Secretoglobin family 2B member 20 (Scgb2b20), Mus musculus

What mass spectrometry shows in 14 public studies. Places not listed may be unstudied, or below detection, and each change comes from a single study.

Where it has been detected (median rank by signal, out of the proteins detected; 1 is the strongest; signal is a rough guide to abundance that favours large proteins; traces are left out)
- tear fluid — rank 14 of 1300 (2 studies, 13 to 14)
- urine — rank 41 of 580 (5 studies, 20 to 380)
- oral lavage — rank 38 of 200 (1 study)
- saliva — rank 270 of 2700 (1 study)
- forepaw — rank 350 of 1800 (1 study)
- paw skin — rank 3200 of 6900 (2 studies, 2900 to 3400)
- stomach — rank 4100 of 7700 (1 study)

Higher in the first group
- cold (5 °C) vs thermoneutral (30 °C), 3 weeks [subcutaneous white adipose tissue of male C57BL/6J mice]: 2x (n=5)
- 2 weeks of hormone pellet vs before treatment [urine of mice]: 5.8x (n=8)

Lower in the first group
- female vs male, in young mice [tear fluid of C57BL/6 mice]: 6.6x (n=9)